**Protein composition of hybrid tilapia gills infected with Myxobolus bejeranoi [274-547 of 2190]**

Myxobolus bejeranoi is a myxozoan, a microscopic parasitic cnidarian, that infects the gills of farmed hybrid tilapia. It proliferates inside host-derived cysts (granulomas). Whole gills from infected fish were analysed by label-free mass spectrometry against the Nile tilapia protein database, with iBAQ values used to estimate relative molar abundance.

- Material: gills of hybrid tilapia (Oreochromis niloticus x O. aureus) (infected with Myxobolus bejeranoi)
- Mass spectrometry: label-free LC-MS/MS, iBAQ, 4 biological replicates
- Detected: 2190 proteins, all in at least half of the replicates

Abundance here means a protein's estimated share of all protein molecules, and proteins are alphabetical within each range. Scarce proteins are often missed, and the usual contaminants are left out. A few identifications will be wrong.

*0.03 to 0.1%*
acyl-CoA dehydrog (acadm); aconitase 2 (aco2); actinin alpha 3 (actn3a); aldolase b, fructos (aldob); ATP synthase F1 (atp5f1c); ATP synthase F1 (atp5f1e); ATP synthase memb (atp5md); biotinidase (btd); calpain-2 catalyti (capn1b); capping actin pro (CAPZA2); cell division co (cdc42l); cold inducible RN (cirbpa); creatine kinase M-t (CKM); cytochrome c oxida (cox6a1); cytochrome c oxid (cox6b2); eukaryotic transla (eef1g); eukaryotic initiati (eif4a1a); beta-galactoside-binding lectin (ENSONIP00000002615.2); tropomyosin alpha-3 chain (ENSONIP00000012997.2).
ENSONIP00000017728.2; U6 snRNA-associated Sm-like protein (ENSONIP00000026671.1); ENSONIP00000037257.1; fetuin-B (ENSONIP00000040491.1); ENSONIP00000042807.1; chitotriosidase-1 (ENSONIP00000055101.1); uncharacterized LOC109194303 (ENSONIP00000058143.1); ENSONIP00000059845.1; hyaluronan binding protein 2 (ENSONIP00000059866.1); ENSONIP00000063677.1; hemoglobin embryonic subunit alpha-li (ENSONIP00000066162.1); myosin heavy chain, fast skeletal mu (ENSONIP00000069154.1); guanine nucleotide (gnai2a); glucose-6-phosphate is (gpia); glutathione S-tran (GSTO1); heterogeneous n (hnrnpaba); heat shock protei (hsp90b1); heat shock protei (hspd1); matrilin 1 (matn1).
macrophage migration (mif); myeloid-specific pero (mpx); myosin regulatory (mylpfb); protein NDRG1 (ndrg1a); NADH:ubiquinone o (NDUFB1); otospiralin (otos); phosphoglycerate m (pgam1); peroxiredoxin 3 (prdx3); proline and arginin (PRELP); RAB41, member RAS o (RAB41); ras-related prot (rab5ab); ras-related C3 botu (rac1b); Oreochromis nilotic (rack1); RAN binding protei (ranbp1); ribosomal protein (rpl10); ribosomal protein (rpl10a); ribosomal protein (rpl19); ribosomal protein L (rpl35); ribosomal protein S1 (rps10).
tol-Pal system pro (s100u); SAP domain containi (sarnp); SEC61 translocon (sec61b); septin-8-A (septin8a); SH3 domain bindi (sh3bgrl); band 3 anion exc (slc4a1a); small nuclear rib (snrpd1); small nuclear ri (snrpd2); serine/arginine-r (srsf2b); serine and argini (srsf3a); signal sequence re (ssr4); erythrocyte ban (stoml3b); t-complex 1 (tcp1); transketolase b (tktb); tumor protein D52 (tpd52); triosephosphate i (tpi1b); valosin containing (vcp); voltage dependent (vdac1); zgc:171772.
septin-2 (zgc:63587).

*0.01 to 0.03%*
abhydrolase domai (abhd14b); abl interactor 1 (abi1a); alpha-actinin-4 (ACTN4); adenylate kinase 2 (ak2); aldo-keto reduct (akr1a1b); Oreochromis nilot (aldh1a2); aldehyde dehydroge (aldh2.2); aldehyde dehydro (aldh7a1); aldehyde dehy (aldh9a1a.1); acidic (leucine- (ANP32E); annexin A11 (anxa11a); annexin A2a (anxa2a); antioxidant 1 copper (atox1); ATP synthase per (atp5pb); ATPase, H+ tran (atp6v1ba); ATPase H+ trans (atp6v1g1).
advillin (avil); biglycan (bgnb); basic transcription (btf3); calpain small sub (capns1b); calsequestrin-1 (casq1b); catalase (cat); caveolae-associat (cavin1b); Oreochromis niloti (cct2); chaperonin containi (cct3); chaperonin contai (cct6a); Oreochromis niloticus (cct7); chaperonin contain (cct8); creatine kinase B (ckba); clathrin light chain (cltb); clathrin heavy chain (cltca); cytochrome c oxidas (COX5B).
cytochrome c oxida (cox6b1); ceruloplasmin (cp); catenin (cadherin- (ctnna1); cathepsin C (ctsc); drebrin like (dbnlb); dihydrolipoamide dehyd (dldh); deoxyribonucleas (dnase1l4.2); dihydropyrimidin (dpysl3); early endosome anti (EEA1); elongation facto (eef1da); EF-hand domain fam (efhd2); EH-domain containin (ehd1a); eukaryotic transla (eif1axb); eukaryotic transl (eif3f); complement C5 (ENSONIP00000000818.2); carbonyl reductase (ENSONIP00000001959.2).
ELAV-like protein 1 (ENSONIP00000004010.1); annexin A3 (ENSONIP00000004871.1); complement factor B (ENSONIP00000006200.1); kininogen-1 (ENSONIP00000010533.1); calcium/calmodulin-dependent protein (ENSONIP00000014781.2); rho-related GTP-binding protein Rho (ENSONIP00000015456.1); thioredoxin (ENSONIP00000016241.2); thioredoxin (ENSONIP00000016242.2); SUB1 regulator of transcription (ENSONIP00000017543.1); ENSONIP00000018221.2; ENSONIP00000021119.2; keratin, type II cytoskeletal 8 (ENSONIP00000024400.1); myosin light chain 4 (ENSONIP00000026300.1); ENSONIP00000027112.1; calreticulin 3b (ENSONIP00000034972.1); cell division cycle 42 (ENSONIP00000037546.1).
tubulin alpha chain-like (ENSONIP00000041260.1); ENSONIP00000041484.1; uncharacterized LOC100711401 (ENSONIP00000043087.1); ADP-ribosylation factor 1 (ENSONIP00000045263.1); ENSONIP00000047002.1; ras-related protein rab7 (ENSONIP00000049272.1); lectin (ENSONIP00000054827.1); glutathione peroxidase 1 (ENSONIP00000056171.1); ENSONIP00000072328.1; carboxylesterase 5A (ENSONIP00000076527.1); esterase D (esd); electron transfer f (etfa); coagulation factor (f13a1b); prothrombin (f2); FAU ubiquitin like an (faua); four and a half LIM (fhl1a).
FKBP prolyl isome (fkbp2); flotillin-1 (flot1b); flotillin 2 (flot2a); fibronectin 1b (fn1b); grancalcin (gca); glia maturation fac (gmfb); glia maturation fac (GMFG); G protein subunit (gnb1a); aspartate aminotransf (GOT1); trifunctional en (hadhab); hydroxyacyl-CoA de (hadhb); hemoglobin subunit (hbae5); ABRA C-terminal lik (heca); hexosaminidase subun (hexb); 3-hydroxyisobuty (hibadhb); hydroxysteroid 1 (hsd17b10).
isoleucyl-tRNA syn (iars1); junction plakoglobi (jupa); KH domain-contain (khdrbs1a); karyopherin subunit (kpnb1); KRAS proto-oncogene (KRAS); lamin B receptor (lbr); lactate dehydrogena (ldha); linkage group 15 C (leg1.2); galectin-3 (lgals3b); mitogen-activated p (mapk3); mitochondrial c (micos13); thiosulfate sulfurt (mpst); myosin binding p (mybpc1); myosin heavy chain (myh11a); myosin light chain (myl13); myosin light chain (MYL2).
myosin light chai (mylpfa); N-acylethanolamine (NAAA); sialic acid synthas (nansa); NADH:ubiquinone (ndufa2); cytochrome c oxid (NDUFA4); NADH:ubiquinone ox (ndufa6); NADH:ubiquinone (ndufb10); NAD(P) transhydrogen (nnt); NSFL1 cofactor (nsfl1c); osteoclast stimula (ostf1); protein-arginine d (padi2); proliferating cell (pcna); programmed cell dea (pdcd5); protein disulfide (pdia6); PDZ and LIM doma (pdlim1); phosphatidylethano (pebp1).
phosphoglucomutase (pgm1); progesterone rece (pgrmc1); prohibitin (phb); plastin 3 (PLS3); peptidylprolyl iso (ppil1); peptidylprolyl is (ppil3); serine/threonine- (ppp1cab); protein phosph (ppp2r1bb); palmitoyl-protein t (ppt1); peroxiredoxin-1 (prdx1); proteasome 20S sub (psma1); proteasome 20S subun (psma3); proteasome 20S sub (psma5); proteasome 20S subu (psmb3); apoptosis-associa (pycard); phosphorylase, gl (pygma).
RAB10, member RAS (rab10); ras-related protein (rab18b); RAB1A, member RA (rab1ab); RAB2A, member RAS o (rab2a); ras-related protei (ralbb); arginyl-tRNA synth (rars1); histone-binding pro (rbbp4); ribosomal protein L (rpl17); 60S ribosomal prot (rpl26); ribosomal protein L3 (rpl3); ribosomal protein (rpl34); ribosomal protein (rpl36); ribosomal protein L38 (RPL38); ribosomal protein, l (rplp2); ribophorin I (rpn1); ribophorin II (rpn2).
ribosomal protein (rps15); ribosomal protein (RPS20); septin-2B (septin2); septin 7b (septin7b); septin-9 (septin9b); serine protease (serpina7); sideroflexin-1 (sfxn3); retino (si:ch211-107o10.3); calcium-bindin (slc25a12); ADP/ATP transloca (SLC25A6); small nuclear rib (snrpf); signal peptidase comp (spcs3); sarcalumenin (srl); serine and argin (srsf5a); serine and argini (srsf6a); serine and argin (srsf7a).
heterogeneous (syncripl); transaldolase 1 (taldo1); tubulin folding cof (tbca); transmembrane p24 t (tmed10); transmembrane p24 tra (tmed9); lamina-associated p (tmpob); troponin C, skelet (TNNC2); troponin I, fast s (tnni2a.4); twinfilin actin bin (twf1a); ubiquitin-like mod (uba1); ubiquitin-conjugati (ube2nb); ubiquitin conjuga (ube2v2); ubiquinol-cytochro (uqcrc1); ubiquinol-cytochr (uqcrc2a); cytochrome b-c1 (uqcrc2b); vesicle-associated (VAPB).
vinculin b (vclb); 14-3-3 protein gam (YWHAG); bolA-like prote (zgc:112271); ribosomal pro (zgc:114188); putative amin (zgc:152830).